Title: GPS2 (G protein pathway suppressor 2) in Homo sapiens

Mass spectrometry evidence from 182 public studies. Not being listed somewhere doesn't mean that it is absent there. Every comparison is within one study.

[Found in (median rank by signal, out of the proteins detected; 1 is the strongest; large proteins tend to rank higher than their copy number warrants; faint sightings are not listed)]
- T-ALL cells	no. 1900 of 7500 (1 study)
- SEM cells	no. 2200 of 8100 (1 study)
- neural progenitor cells	no. 2100 of 5700 (1 study)
- DAOY cells	no. 2400 of 7000 (1 study)
- HEK293 Flp-In cells	no. 2600 of 8400 (1 study)
- CD34+ hematopoietic stem/progenitor cells	no. 2700 of 7000 (1 study)
- Flp-In 293 cells	no. 2900 of 7700 (1 study)
- Merkel cell carcinoma xenograft tumor (Homo sapiens with Mus musculus)	no. 3500 of 11000 (1 study)
- GP2d cells	no. 2800 of 6700 (1 study)
- iPSC-derived dopaminergic neurons	no. 3300 of 8800 (1 study)
- double-positive cells	no. 2700 of 5800 (1 study)
- telencephalic organoids	no. 2800 of 5900 (1 study)
- BT-20 cells	no. 3400 of 8100 (1 study)
- LM2 cells	no. 3200 of 7400 (1 study)
- neurons	no. 2900 of 5800 (1 study)
- TIG-3 cells	no. 3200 of 6700 (1 study)
- SK-OV-3 cells	no. 2500 of 3900 (1 study)
- OPM-2 cells	no. 3700 of 8100 (1 study)
- N/TERT-1 keratinocytes	no. 3400 of 6900 (1 study)
- LP-1 cells	no. 3700 of 8100 (1 study)
- HK-2 cells (Homo sapiens with Severe acute respiratory syndrome coronavirus 2)	no. 2800 of 4300 (1 study)
- KM12C cells	no. 3500 of 6800 (1 study)
- glioma stem cells	no. 4000 of 8500 (2 studies, 3200 to 4700)
- A375 cells	no. 3900 of 8000 (3 studies, 3600 to 4700)
- AML cells	no. 3600 of 6600 (1 study)
- Ramos cells	no. 3600 of 6800 (1 study)
- A549 cells (Homo sapiens with Influenza A virus)	no. 4100 of 8800 (2 studies, 3300 to 5000)
- embryonic stem cells	no. 4300 of 9300 (2 studies, 3100 to 5400)
- JJN-3 cells	no. 4100 of 8400 (1 study)
- MD55A3 cells	no. 3900 of 7700 (1 study)
- HFFF2 cells	no. 3600 of 6700 (1 study)
- ovarian clear cell carcinoma cells	no. 3500 of 6100 (1 study)
- NCI-H660 cells	no. 4400 of 9500 (1 study)
- KM12L4a cells	no. 3400 of 5600 (1 study)
- hESC-derived organoids	no. 3800 of 7200 (1 study)
- iPSC-derived midbrain progenitor cells	no. 3700 of 6700 (1 study)
- stem cell-derived cerebral organoids	no. 3400 of 5600 (1 study)
- MOLT-4 cells	no. 3600 of 6100 (1 study)
- lymphoma cell lines	no. 4400 of 9100 (1 study)
- A549 cells	no. 4100 of 8000 (5 studies, 2800 to 4900)
- HFFF-TERT fibroblasts (Homo sapiens with Vaccinia virus)	no. 3800 of 6900 (2 studies, 3700 to 3900)
- mesenchymal stem cells	no. 4000 of 7500 (1 study)
- HFFF-TERT fibroblasts	no. 3800 of 6900 (2 studies, 3800 to 3900)
- HFFF2 cells (Homo sapiens with Human betaherpesvirus 5)	no. 3800 of 6800 (1 study)
- A549-ACE2 cells (Homo sapiens with Severe acute respiratory syndrome coronavirus 2)	no. 3700 of 6300 (1 study)
- U937 cells	no. 4000 of 7300 (1 study)
- HPAC cells	no. 3700 of 6100 (1 study)
- MCF-7 cells	no. 4100 of 7600 (4 studies, 3000 to 4600)
- pleura	no. 3500 of 5500 (1 study)
- Huh7 cells	no. 4000 of 6900 (2 studies, 3800 to 4100)
- A2780 cells	no. 4100 of 7300 (1 study)
- skin tumor	no. 3800 of 6500 (1 study)
- neutrophils	no. 3400 of 5000 (1 study)
- A-498 cells	no. 4100 of 7400 (1 study)
- OVCAR-8 cells	no. 3900 of 6600 (1 study)
- A549-ACE2 cells	no. 3800 of 6300 (1 study)
- fibroblasts (Homo sapiens with Human betaherpesvirus 5)	no. 4000 of 6900 (1 study)
- MCF10A cells	no. 4400 of 8300 (2 studies)
- OCI-Ly1 cells	no. 4300 of 7900 (1 study)
- KM12SM cells	no. 4000 of 6700 (1 study)
- SW480 cells	no. 4200 of 7400 (6 studies, 3300 to 5100)
- OECM-1 cells	no. 4000 of 6700 (1 study)
- HaCaT cells (Homo sapiens with Human alphaherpesvirus 1)	no. 3800 of 5800 (1 study)
- glioblastoma cells	no. 4200 of 7200 (1 study)
- iPSC-derived retinal pigment epithelium	no. 4300 of 7600 (1 study)
- PC-3 cells	no. 4700 of 9000 (1 study)
- THP-1 cells	no. 3900 of 6200 (3 studies, 3500 to 4300)
- SW620 cells	no. 4300 of 7300 (2 studies, 3700 to 4900)
- NCI-H929 cells	no. 4600 of 8500 (1 study)
- Panc-1 cells	no. 4200 of 6800 (4 studies, 2500 to 5200)
- SH-SY5Y cells	no. 4800 of 8900 (6 studies, 3600 to 5700)
- BT-474 cells	no. 4600 of 8000 (2 studies, 3800 to 5300)
- HT-1080 cells	no. 4700 of 8500 (2 studies, 4500 to 5000)
- T47D cells	no. 3900 of 5900 (1 study)
- Calu-3 cells (Homo sapiens with Severe acute respiratory syndrome coronavirus 2)	no. 4500 of 7500 (2 studies, 3800 to 5100)
- ARPE-19 cells	no. 4700 of 8300 (1 study)
- CD4+ T cells	no. 4600 of 7700 (2 studies, 4200 to 4900)
- iPSC-derived neuronal cells	no. 4500 of 7600 (1 study)
- K029A cells	no. 4200 of 6600 (1 study)
- HaCaT cells	no. 4600 of 7700 (2 studies, 3700 to 5400)
- Jurkat cells	no. 4500 of 7500 (6 studies, 3900 to 5700)
- induced pluripotent stem cells	no. 4700 of 8000 (5 studies, 4300 to 6400)
- foreskin fibroblasts	no. 4500 of 7200 (1 study)
- Huh7 cells (Homo sapiens with SARS coronavirus)	no. 4200 of 6500 (1 study)
- VL-17A cells	no. 4100 of 6100 (1 study)
- MV4-11 cells	no. 4500 of 7400 (3 studies, 3700 to 5700)
- K562 cells	no. 4700 of 7800 (4 studies, 3900 to 5100)
- fibroblasts (Homo sapiens with human cytomegalovirus)	no. 4300 of 6600 (1 study)
- kidney tubular epithelial cells	no. 5200 of 9200 (1 study)
- giant cell tumor of bone cells	no. 4500 of 7000 (1 study)
- U2OS cells	no. 4700 of 7600 (3 studies, 2900 to 6100)
- HT-29 cells	no. 5200 of 9100 (3 studies, 4200 to 5700)
- SK-N-BE(2) cells	no. 4700 of 7600 (1 study)
- MIA PaCa-2 cells	no. 4300 of 6100 (3 studies, 3500 to 4600)
- HEK293 cells	no. 5000 of 8600 (6 studies, 3800 to 6300)
- synovial membrane	no. 4500 of 7000 (1 study)
- fibroblasts (Homo sapiens with Murine respirovirus)	no. 4700 of 7300 (1 study)
- MM.1S cells	no. 4800 of 7600 (2 studies)
- Ishikawa cells	no. 4500 of 6800 (1 study)
- osteosarcoma cells	no. 4600 of 7100 (1 study)
- iPSC-derived astrocytes (Homo sapiens with JC polyomavirus)	no. 4800 of 7600 (1 study)
- fibroblasts	no. 4700 of 7000 (2 studies)
- HAP1 cells	no. 5000 of 8100 (4 studies, 3000 to 5400)
- WM239A cells	no. 4700 of 7200 (1 study)
- MelJuSo cells	no. 4600 of 6700 (1 study)
- HEK293T cells	no. 5000 of 7900 (6 studies, 4300 to 5900)
- HepG2 cells	no. 5100 of 8200 (4 studies, 3000 to 5600)
- renal proximal tubular epithelial cells (Homo sapiens with BK polyomavirus)	no. 4900 of 7500 (1 study)
- OVCAR-3 cells	no. 5300 of 8700 (2 studies, 4600 to 6000)
- embryoid bodies	no. 4900 of 7200 (1 study)
- VCaP cells	no. 4900 of 7100 (1 study)
- MDA-MB-231 cells	no. 5400 of 8500 (4 studies, 3700 to 5700)
- KYSE-270 cells	no. 5300 of 8300 (1 study)
- mobilized peripheral blood CD34+ cells	no. 5400 of 8300 (1 study)
- prostate cancer cells	no. 5800 of 9600 (1 study)
- trophectoderm-like cells	no. 5500 of 8600 (1 study)
- melanoma cells	no. 5100 of 7400 (1 study)
- SU.86.86 cells	no. 5300 of 7900 (1 study)
- 1321N1 cells	no. 6200 of 11000 (1 study)
- LS180 cells	no. 6300 of 11000 (1 study)
- HMy2.C1R cells	no. 5300 of 7700 (1 study)
- NALM-6 cells	no. 5500 of 8100 (1 study)
- SK-MEL-2 cells	no. 5400 of 8000 (1 study)
- SNU-C5 cells	no. 5400 of 8000 (1 study)
- DLD-1 cells	no. 5900 of 9300 (2 studies, 5800 to 6000)
- HCT116 cells	no. 5800 of 9000 (3 studies, 4800 to 7400)
- HFFF-TERT fibroblasts (Homo sapiens with Human betaherpesvirus 5)	no. 5400 of 7800 (1 study)
- SNU-C5 cells (Homo sapiens with Escherichia coli)	no. 5900 of 9100 (1 study)
- SK-MEL-28 cells	no. 6500 of 11000 (1 study)
- LNCaP cells	no. 6000 of 8800 (1 study)
- ovarian tumor	no. 6100 of 8900 (1 study)
- MDA-MB-468 cells	no. 6700 of 11000 (1 study)
- iPSC-derived cardiomyocytes	no. 7700 of 11000 (1 study)

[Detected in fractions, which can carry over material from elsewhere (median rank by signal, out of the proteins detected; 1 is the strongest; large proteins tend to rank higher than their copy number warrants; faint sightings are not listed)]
- IMR-90 cells, insoluble fraction	no. 1900 of 7300 (1 study)

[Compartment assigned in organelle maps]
- nucleus	U2OS cells, NCI-H1568 cells, NCI-H1975 cells, NCI-H2009 cells, NCI-H727 cells, Flp-In 293 cells

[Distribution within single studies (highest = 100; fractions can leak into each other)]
- HCC1569 cells 100, HCC1187 cells 82, HCC1954 cells 75, HCC1937 cells 75, down to BT-549 cells 50
- fractions of neural stem cells: nucleus 100, cytosol 44, whole 39

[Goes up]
- human induced pluripotent stem cells 201B7 vs human dermal fibroblasts HDF1388 in culture; iPSC 201B7 vs parental dermal fibroblasts: 1.5-fold (n=3)
- early-stage non-small cell lung cancer tumours; large cell neuroendocrine carcinoma vs adenocarcinoma: 1.5-fold (n=10)
- human MCF7 breast cancer cells; tamoxifen-resistant (TAMR) cells with 4-hydroxytamoxifen vs parental cells in normal medium: 1.7-fold (n=3)

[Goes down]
- human ASC/TERT1 adipose-derived mesenchymal stem cells carrying an empty vector; osteogenic induction for 14 days vs growth medium (day 0), mock control cells: 1.6-fold (n=3)
- primary B cells isolated from human peripheral blood and cultured; EBV infection (4 days) vs uninfected: 1.5-fold (n=3)
- primary B cells isolated from human peripheral blood and cultured; EBV infection (7 days) vs uninfected: 1.7-fold (n=3)
- primary B cells isolated from human peripheral blood and cultured; EBV infection (14 days) vs uninfected: 2-fold (n=3)
- primary B cells isolated from human peripheral blood and cultured; EBV infection (28 days) vs uninfected: 1.6-fold (n=3)
- cultured human cells; covalent PIN1 inhibitor CL41 vs DMSO: 1.4-fold (n=2)
- patient-derived GNS166 glioma stem cells cultured as adherent neural stem cell cultures; 5 µM FRB44 vs untreated: 1.5-fold (n=4)
- H9 human embryonic stem cells differentiating into induced neurons by NGN2 induction; day 1 vs day 0 of neuronal differentiation: 1.3-fold (n=2)
- H9 human embryonic stem cells differentiating into induced neurons by NGN2 induction; day 2 vs day 0 of neuronal differentiation: 1.8-fold (n=2)
- H9 human embryonic stem cells differentiating into induced neurons by NGN2 induction; day 4 vs day 0 of neuronal differentiation: 1.5-fold (n=2)
- H9 human embryonic stem cells differentiating into induced neurons by NGN2 induction; day 6 vs day 0 of neuronal differentiation: 1.3-fold (n=2); this study has 3 more such comparisons
- human LNCaP prostate cancer cells vs human RWPE-1 benign prostate epithelial cells; LNCaP prostate cancer cells vs benign RWPE-1 cells, both in MEM: 1.8-fold (n=3)
- human MCF7 breast cancer cells; STARD7 shRNA knockdown vs control shRNA: 1.9-fold (n=3)
- human MDA-MB-231 breast cancer cells; palbociclib (7 days) vs DMSO, in serum-containing medium: 2-fold (n=2)
- human MDA-MB-231 breast cancer cells; palbociclib (7 days) vs DMSO, serum-free medium for the last 24 h: 1.9-fold (n=3)
- human NCI-H1944 lung adenocarcinoma cells; IFN-γ (48 h) vs no IFN-γ, both with negative control siRNA: 1.4-fold (n=3)
- human NCI-H660 cells; compound T (48 h) vs DMSO: 2-fold (n=3)
- human OMM2.5 uveal melanoma cells expressing Cas9 with a doxycycline-inducible CDS2 sgRNA; doxycycline-induced CDS2 knockout vs DMSO vehicle: 1.3-fold (n=3)
- human PaTu-8902 pancreatic cancer cells; 5 uM brequinar (7 days) vs DMSO: 1.8-fold (n=3)
- human PC3 prostate cancer cells vs human RWPE-1 benign prostate epithelial cells; PC3 prostate cancer cells vs benign RWPE-1 cells, both in MEM: 2-fold (n=3)
- human ReNcell neural stem cells differentiated into neurons; day 18 vs day 0 of neuronal induction, 2D culture: 1.7-fold (n=2)
- human RPE1 cells arrested in G1 with palbociclib; palbociclib 6 days vs 2 days: 1.3-fold (n=3)
- human RPE1 cells arrested in G1 with palbociclib; enlarged cells vs contact-inhibited cells, both in palbociclib for 6 days: 1.3-fold (n=3)
- human SH-SY5Y neuroblastoma cells; differentiation for 10 days vs undifferentiated, wild type: 1.6-fold (n=3)
- human SKBR3 cells; 10-fold excess cysteine vs complete medium (24 h): 1.5-fold (n=3)
- tissue-engineered human veins; reconditioning with whole blood vs decellularized: 1.4-fold (n=15)

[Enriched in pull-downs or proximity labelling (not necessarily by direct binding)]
- anti-HA pull-downs from human cultured cells arrested in mitosis with nocodazole and treated with BI-2536; PLK1-3HA pull-down vs control pull-down: quantified only in PLK1-3HA (n=6)
- BioID streptavidin pull-downs of BirA*-GR from human Flp-In T-REx 293 cells vs streptavidin pull-downs of BirA* control from human Flp-In T-REx 293 cells; BirA*-GR pull-down vs BirA* alone, both with dexamethasone: quantified only in GR Dex (n=2)
- streptavidin pull-downs of biotinylated proteins from human HAP1 cells; TurboID-PARP7 pull-down vs parental cells without TurboID: quantified only in TurboID-PARP7 (n=3)
- APEX proximity-labelling streptavidin pull-downs from human HEK293 cells expressing mu-opioid receptor; EYA4-APEX vs cytosolic APEX: 7.1-fold (n=3)
- streptavidin pull-downs of biotinylated proteins from human HEK293T cells; N-terminal BirA-PAX3-FOXO1 proximity labelling vs BirA alone: 4.3-fold (n=4)
- streptavidin pull-downs of biotinylated proteins from human HEK293T cells; C-terminal BirA-PAX3-FOXO1 proximity labelling vs BirA alone: 7.7-fold (n=4)
- streptavidin pull-downs of biotinylated proteins from human HEK293T cells expressing BioID-Myc constructs; BioID-Myc-EYA4 pull-down vs BioID-Myc alone: 9.3-fold (n=4)
- streptavidin pull-downs of biotinylated proteins from human MRC-5/hTERT lung fibroblasts expressing TurboID fusions; IRF9-TurboID vs TurboID-GFP, both with IFN-α2 for 20 min: quantified only in IRF9 20 min (n=3)
- streptavidin pull-downs of biotinylated proteins from human MRC-5/hTERT lung fibroblasts expressing TurboID fusions; IRF9-TurboID vs TurboID-GFP, both with IFN-α2 for 120 min: quantified only in IRF9 120 min (n=3)
- neutravidin pull-downs of biotinylated proteins from human NB4 cells expressing BirA ligase; C/EBPα p42-BirA vs BirA alone: 11-fold (n=8)
- neutravidin pull-downs of biotinylated proteins from human NB4 cells expressing BirA ligase; C/EBPα p30-BirA vs BirA alone: 5.5-fold (n=4)
- streptavidin pull-downs of BioID fusions from human NCI-H660 cells; FOXA2-BioID vs GFP-BioID: quantified only in FOXA2 bait (n=3)
- streptavidin pull-downs from human U2OS cells expressing myc-BirA* constructs; myc-BirA*-TLE1 proximity labelling vs myc-BirA* alone: quantified only in TLE1 bait (n=2)

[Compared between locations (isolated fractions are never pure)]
- Homo sapiens CD4+ T cells; nucleus vs cytosol, resting cells: 2.6-fold higher (n=3)
- Homo sapiens; foreskin fibroblasts vs HS980 embryonic stem cells: 1.3-fold lower (n=3)
- human neural stem cells; nucleus vs whole cell input: 2.5-fold higher (n=4)
- human neural stem cells; nucleus vs cytosol: 2.3-fold higher (n=4)
- Homo sapiens; hSYN1::dTomato+ neurons vs SOX2::EGFP+ progenitors at day 40: 1.5-fold lower (n=3)
- Homo sapiens; hSYN1::dTomato+ neurons vs SOX2::EGFP+ progenitors at day 60: 1.5-fold lower (n=3)
- Homo sapiens; hSYN1::dTomato+ neurons vs SOX2::EGFP+ progenitors at day 90: 1.4-fold lower (n=3)